# rbcL, Ribulose bisphosphate carboxylase large chain in Solanum lycopersicum

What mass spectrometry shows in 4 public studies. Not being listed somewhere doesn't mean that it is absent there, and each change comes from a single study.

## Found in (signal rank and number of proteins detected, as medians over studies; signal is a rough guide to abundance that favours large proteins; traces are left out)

leaf | rank 8 of 2100 (1 study)
stamen | rank 26 of 2100 (1 study)
xylem sap | rank 140 of 300 (1 study)
xylem sap (Solanum lycopersicum with Fusarium oxysporum) | rank 190 of 290 (1 study)

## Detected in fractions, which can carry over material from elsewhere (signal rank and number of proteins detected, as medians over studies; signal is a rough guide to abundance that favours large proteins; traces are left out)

phloem exudate | rank 2 of 1900 (1 study)